# LOC100777600 AIG1-type G domain-containing protein, Glycine max

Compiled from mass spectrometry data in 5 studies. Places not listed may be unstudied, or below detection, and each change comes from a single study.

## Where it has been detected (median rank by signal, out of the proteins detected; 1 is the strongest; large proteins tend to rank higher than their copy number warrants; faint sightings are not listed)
  leaf | #1100 of 1900 (3 studies, 1100 to 2100)
  root | #2000 of 5500 (1 study)
  alternative protein food | #3000 of 4300 (1 study)